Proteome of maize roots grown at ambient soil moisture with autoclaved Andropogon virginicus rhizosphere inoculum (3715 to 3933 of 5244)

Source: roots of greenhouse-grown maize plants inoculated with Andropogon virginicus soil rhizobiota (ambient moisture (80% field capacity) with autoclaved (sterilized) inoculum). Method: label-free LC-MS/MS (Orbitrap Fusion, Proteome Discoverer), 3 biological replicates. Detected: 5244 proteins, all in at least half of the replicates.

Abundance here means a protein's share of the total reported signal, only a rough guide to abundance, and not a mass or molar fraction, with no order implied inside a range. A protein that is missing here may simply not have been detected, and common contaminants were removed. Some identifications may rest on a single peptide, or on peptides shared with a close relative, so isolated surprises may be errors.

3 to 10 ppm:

| Gene or accession | Description |
| --- | --- |
| A0A1X7YIM9 | submitted name: Uncharacterized protein |
| A0A317YHD0 | submitted name: Exocyst complex component SEC3A |
| A0A3L6DBH3 | Protein-methionine-S-oxide reductase |
| A0A3L6DDW1 | submitted name: Cortical cell-delineating protein |
| A0A3L6DEW1 | submitted name: Spermine synthase |
| A0A3L6DLR3 | submitted name: Putative mitochondrial-processing peptidase subunit beta, mitochondrial |
| A0A3L6DP51 | submitted name: Vacuolar protein sorting-associated protein 32 1 |
| A0A3L6EPT6 | submitted name: Ribosomal RNA small subunit methyltransferase NEP1 |
| A0A3L6F6J8 | Hexosyltransferase |
| A0A3L6G6D3 | SAM domain-containing protein |
| A0A3L6GEL4 | D-3-phosphoglycerate dehydrogenase |
| A0A4Y2 | Malic enzyme |
| AAT1_3 | submitted name: Acetyl-CoA acetyltransferase, cytosolic 1 |
| ACL1.1_1 | Acyl carrier protein |
| AHL1_2 | AT-hook motif nuclear-localized protein |
| ATG3 | submitted name: Autophagy-related 3 variant 1 |
| B4FRJ6 | Glycosyltransferase |
| B4FTY5 | DUF1336 domain-containing protein |
| B6SHH4 | Lysine--tRNA ligase |
| B6SHI6 | Riboflavin kinase |
| B6SI08 | submitted name: Kinesin like protein |
| B6SJ37 | Acylphosphatase |
| B6T1H8 | submitted name: B12D protein |
| B6T2S6 | Pentatricopeptide repeat-containing protein |
| B6T383 | submitted name: Cytoplasm protein |
| B6T3G6 | Methenyltetrahydrofolate cyclohydrolase |
| B6T3I8 | ACT domain-containing protein ACR |
| B6T3R0 | Import inner membrane translocase subunit |
| B6T4X7 | submitted name: O-methyltransferase ZRP4 |
| B6T4Y4 | submitted name: Grx_S12-glutaredoxin subgroup I |
| B6T6V4 | DUF4057 domain-containing protein |
| B6T857 | submitted name: Epoxide hydrolase 2 |
| B6TA72 | Prohibitin |
| B6TAR9 | submitted name: Outer mitochondrial membrane protein porin |
| B6TCC4 | submitted name: Blue copper protein |
| B6TE77 | submitted name: 1-aminocyclopropane-1-carboxylate oxidase 1 |
| B6TMS8 | submitted name: Alpha-L-fucosidase 2 |
| B6TQS8 | Uncharacterized protein |
| B6TQZ7 | mRNA cap-binding protein |
| B6TRX0 | submitted name: Cell differentiation protein rcd1 |
| B6TS38 | Ribose-5-phosphate isomerase |
| B6TYB9 | submitted name: Heat shock protein binding protein |
| B6TYC3 | Phospholipase A1 |
| B6U0B5 | submitted name: Leucine-rich repeat, plant specific |
| B6U2J0 | submitted name: NADH-ubiquinone oxidoreductase 75 kDa subunit |
| B6U9L4 | submitted name: ML domain protein |
| B6UFY2 | ZmGR2a protein |
| B8A0F6 | UDP-N-acetylglucosamine diphosphorylase 2 |
| B8A0M8 | RRM domain-containing protein |
| B8A334 | Ornithine transcarbamylase |
| B8A3G9 | K Homology domain-containing protein |
| BSDC1 | submitted name: BSD domain-containing protein 1 |
| BT2B | submitted name: Adenine nucleotide transporter BT1 chloroplastic/mitochondrial |
| C0PC81 | PMR5N domain-containing protein |
| C4J638 | Protein kinase domain-containing protein |
| CCAMK_0 | submitted name: Calcium and calcium/calmodulin-dependent serine/threonine-protein kinase |
| cpx1 | Coproporphyrinogen oxidase |
| CRK6_2 | submitted name: Cysteine-rich receptor-like protein kinase 6 |
| CTL1 | Chitinase |
| CXE17_0 | submitted name: Putative carboxylesterase 17 |
| CYP71Z6_2 | submitted name: Ent-isokaurene C2-hydroxylase |
| DIR19_0 | Dirigent protein |
| DIR19_2 | Dirigent protein |
| DNAJB13_2 | submitted name: DnaJ subfamily B member 13 |
| DRAP1_1 | submitted name: Dr1-associated corepressor |
| DUSP12 | Protein-tyrosine-phosphatase |
| FAAH_0 | submitted name: Fatty acid amide hydrolase |
| FER_3 | submitted name: Receptor-like protein kinase FERONIA |
| GAE6_2 | submitted name: UDP-glucuronate 4-epimerase 6 |
| GAL1 | submitted name: Galactokinase |
| GAUT8 | Hexosyltransferase |
| GPAT3_0 | submitted name: Glycerol-3-phosphate acyltransferase 3 |
| gst7 | submitted name: GST7 protein |
| GSVIVT00037159001_3 | Peroxidase |
| HDR | submitted name: 4-hydroxy-3-methylbut-2-enyl diphosphate reductase |
| IAR1 | submitted name: IAA-alanine resistance protein 1 |
| LOC100191272 | Phosphoglycolate phosphatase |
| LOC100191413 | O-fucosyltransferase family protein |
| LOC100191430 | FAS1 domain-containing protein |
| LOC100191844 | Transmembrane 9 superfamily member |
| LOC100191845 | PA domain-containing protein |
| LOC100191849 | submitted name: AMP-binding protein |
| LOC100191900 | Glyceraldehyde-3-phosphate dehydrogenase |
| LOC100192478 | ATP-dependent 6-phosphofructokinase |
| LOC100192991 | Eukaryotic translation initiation factor 5A |
| LOC100193194 | submitted name: Pathogenesis-related thaumatin superfamily protein |
| LOC100193337 | submitted name: Syntaxin-51 |
| LOC100193689 | 3-hydroxy-3-methylglutarate-CoA lyase |
| LOC100193849 | submitted name: Mitochondrial import inner membrane translocase subunit TIM22-2 |
| LOC100193948 | Peroxin-14 |
| LOC100193997 | DUF4057 domain-containing protein |
| LOC100194261 | submitted name: ARM repeat superfamily protein |
| LOC100216845 | Ferrochelatase |
| LOC100216858 | submitted name: Vesicle-associated membrane protein 727 |
| LOC100272696 | GrpE protein homolog |
| LOC100273173 | Glucan endo-1,3-beta-D-glucosidase |
| LOC100273275 | submitted name: Protein LIKE COV 1 |
| LOC100273945 | submitted name: 26S protease regulatory subunit S10B homolog B |
| LOC100274362 | submitted name: Ubiquitin-associated (UBA)/TS-N domain-containing protein |
| LOC100275065 | Histone chaperone domain-containing protein |
| LOC100276260 | Protein FLX-like 2 |
| LOC100276455 | HVA22-like protein |
| LOC100277122 | submitted name: TMPIT-like protein |
| LOC100277624 | submitted name: Ribosomal protein S24/S35 mitochondrial |
| LOC100280365 | Glutaminyl-tRNA synthetase |
| LOC100280627 | submitted name: Tim44-like domain containing protein |
| LOC100280916 | submitted name: Protein transport protein SEC61 gamma subunit |
| LOC100281404 | Protein kinase domain-containing protein |
| LOC100282371 | submitted name: Plant UBX domain-containing protein 4 |
| LOC100283367 | Branched-chain-amino-acid aminotransferase |
| LOC100284299 | submitted name: Methylglutaconyl-CoA hydratase |
| LOC100284443 | submitted name: Dual specificity protein phosphatase Diacylglycerol kinase catalytic region |
| LOC100284493 | Acetyltransferase component of pyruvate dehydrogenase complex |
| LOC100284811 | submitted name: Putative inactive purple acid phosphatase 29 |
| LOC100284994 | Ribosomal protein L37 |
| LOC100285521 | submitted name: Cobalt ion binding |
| LOC100285899 | Peroxidase |
| LOC100286143 | submitted name: CsAtPR5 |
| LOC100381690 | submitted name: Calcium-dependent lipid-binding (CaLB domain) family protein |
| LOC100382067 | TBCC domain-containing protein 1 |
| LOC100382204 | submitted name: Cytochrome P450 71A26 |
| LOC100383626 | Transmembrane 9 superfamily member |
| LOC100384708 | Phosphoenolpyruvate carboxylase |
| LOC100384829 | DUF7725 domain-containing protein |
| LOC103626044 | submitted name: Glutathione S-transferase U28 |
| LOC103634577 | DUF7906 domain-containing protein |
| LOC103634686 | submitted name: FPF1 |
| LOC103635449 | submitted name: DnaJ protein ERDJ3B |
| LOC103636362 | AP-4 complex subunit epsilon |
| LOC103636567 | submitted name: Chaperone protein ClpB3 chloroplastic |
| LOC103637390 | submitted name: Transducin/WD40 repeat-like superfamily protein |
| LOC103644303 | Receptor-like serine/threonine-protein kinase |
| LOC103646255 | Sister chromatid cohesion protein PDS5 B-B |
| LOC103653257 | submitted name: UDP-glycosyltransferase 83A1 |
| LOC103653997 | submitted name: Tola protein homolog1 |
| LOC103654463 | submitted name: UDP-glycosyltransferase 89B1 |
| LOC542163 | submitted name: Putative inactive linolenate hydroperoxide lyase |
| LOC606407 | submitted name: Calcium dependent protein kinase11 |
| mdJ1 | submitted name: Chaperone protein dnaJ 3 |
| OPR7_1 | submitted name: 12-oxophytodienoate reductase 7 |
| Os04g0338000_0 | submitted name: Putative aldo-keto reductase 2 |
| phyC1 | Phytochrome |
| PPME1_0 | Protein phosphatase methylesterase 1 |
| pr5 | submitted name: Pathogenesis-related protein 5 |
| psbD_0 | submitted name: Photosystem II D2 protein |
| Q9FUY5 | submitted name: Protein kinase AKINbetagamma-1 |
| Q9ZTS7 | Peroxidase |
| RF2a_3 | submitted name: Transcription factor RF2a |
| RhGT1_0 | Glycosyltransferase |
| rpsI | submitted name: 30S ribosomal protein S9 |
| ruvbl2_0 | RuvB-like helicase |
| slr0328_0 | Acid phosphatase |
| TCHQD | submitted name: Glutathione S-transferase TCHQD |
| TIM17-2_1 | submitted name: Mitochondrial import inner membrane translocase subunit TIM17-2 |
| TOGT1_0 | Glycosyltransferase |
| TWN2_1 | Valyl-tRNA synthetase |
| UBA2A_0 | submitted name: UBP1-associated protein 2A |
| UCC1_8 | submitted name: Uclacyanin 1 |
| vp9 | Zeta-carotene desaturase |
| vps18 | submitted name: Vacuolar protein sorting-associated protein 18 |
| ZEAMMB73_Zm00001d001935 | Leucyl-tRNA synthetase |
| ZEAMMB73_Zm00001d005338 | submitted name: Single-stranded nucleic acid binding R3H protein |
| ZEAMMB73_Zm00001d005358 | submitted name: Nuclear pore complex protein GP210 |
| ZEAMMB73_Zm00001d007369 | submitted name: Serine--tRNA ligase cytoplasmic |
| ZEAMMB73_Zm00001d009504 | submitted name: Dynamin protein 1A |
| ZEAMMB73_Zm00001d010395 | submitted name: Saposin B domain-containing protein |
| ZEAMMB73_Zm00001d011625 | submitted name: Putative WAK receptor-like protein kinase family protein |
| ZEAMMB73_Zm00001d013007 | submitted name: ADP-ribosylation factor homolog1 |
| ZEAMMB73_Zm00001d013653 | submitted name: Transcription regulator NOT2/NOT3/NOT5 family protein |
| ZEAMMB73_Zm00001d014337 | Transcription initiation factor IIF subunit alpha |
| ZEAMMB73_Zm00001d015852 | Lipoxygenase |
| ZEAMMB73_Zm00001d016411 | ADP,ATP carrier protein |
| ZEAMMB73_Zm00001d017271 | Adenosine kinase |
| ZEAMMB73_Zm00001d019093 | submitted name: Small GTP-binding protein |
| ZEAMMB73_Zm00001d019586 | submitted name: Glycosyl hydrolase family 10 protein / carbohydrate-binding domain-containing protein |
| ZEAMMB73_Zm00001d020242 | submitted name: Zinc finger CCCH domain-containing protein 64 |
| ZEAMMB73_Zm00001d021815 | Protein-synthesizing GTPase |
| ZEAMMB73_Zm00001d023962 | submitted name: PHD finger protein ALFIN-LIKE 6 |
| ZEAMMB73_Zm00001d025353 | submitted name: Sec23/sec24 transport family protein |
| ZEAMMB73_Zm00001d025767 | submitted name: La protein 1 |
| ZEAMMB73_Zm00001d027265 | Plasma membrane ATPase |
| ZEAMMB73_Zm00001d028331 | submitted name: Glucan endo-13-beta-glucosidase 7 |
| ZEAMMB73_Zm00001d031120 | submitted name: Cationic amino acid transporter 4 vacuolar |
| ZEAMMB73_Zm00001d033155 | submitted name: DUF21 domain-containing protein chloroplastic |
| ZEAMMB73_Zm00001d033320 | Glycosyltransferase |
| ZEAMMB73_Zm00001d033646 | submitted name: Pinin/SDK/memA/ protein conserved region containing protein |
| ZEAMMB73_Zm00001d038525 | submitted name: Putative NOT transcription complex subunit VIP2 |
| ZEAMMB73_Zm00001d038851 | submitted name: Nucleosome assembly protein 1 |
| ZEAMMB73_Zm00001d039918 | submitted name: Cytochrome P450 family 77 protein |
| ZEAMMB73_Zm00001d040416 | DNA topoisomerase 2 |
| ZEAMMB73_Zm00001d040689 | submitted name: Suppressor of mec-8 and unc-52 protein homolog 1 |
| ZEAMMB73_Zm00001d041036 | submitted name: Protein RETICULATA-RELATED 3 chloroplastic |
| ZEAMMB73_Zm00001d046683 | submitted name: Stromal processing peptidase chloroplastic |
| ZEAMMB73_Zm00001d046717 | submitted name: Brefeldin A-inhibited guanine nucleotide-exchange protein 1 |
| ZEAMMB73_Zm00001d048081 | Methionyl-tRNA synthetase |
| ZEAMMB73_Zm00001d048689 | submitted name: AAA-type ATPase family protein |
| ZEAMMB73_Zm00001d051876 | submitted name: Galactose oxidase/kelch repeat superfamily protein |
| ZEAMMB73_Zm00001d053211 | submitted name: ER lumen protein retaining receptor family protein |
| Zm00014a_002804 | submitted name: Fatty acid amide hydrolase |
| Zm00014a_005605 | submitted name: Lysosomal Pro-X carboxypeptidase |
| Zm00014a_005728 | Uncharacterized protein |
| Zm00014a_007944 | DUF7906 domain-containing protein |
| Zm00014a_010614 | submitted name: Serine/arginine-rich splicing factor SR45a |
| Zm00014a_015048 | YTH domain-containing protein |
| Zm00014a_017114 | GYF domain-containing protein |
| Zm00014a_017812 | AB hydrolase-1 domain-containing protein |
| Zm00014a_019281 | Uncharacterized protein |
| Zm00014a_020553 | Glabrous enhancer-binding protein-like DBD domain-containing protein |
| Zm00014a_024376 | Ferredoxin-related |
| Zm00014a_027749 | Fiber protein Fb34 |
| Zm00014a_029304 | Uncharacterized protein |
| Zm00014a_031583 | FK506-binding protein 2-1 |
| Zm00014a_032116 | C2 domain-containing protein |
| Zm00014a_033093 | Protein EARLY RESPONSIVE TO DEHYDRATION 15 |
| Zm00014a_036674 | submitted name: DEAD-box ATP-dependent RNA helicase 9 |
| Zm00014a_038363 | BRISC and BRCA1-A complex member 1 |
| Zm00014a_039880 | Legumain prodomain domain-containing protein |
| Zm00014a_041655 | Uncharacterized protein |
| Zm00014a_043701 | Helicase C-terminal domain-containing protein |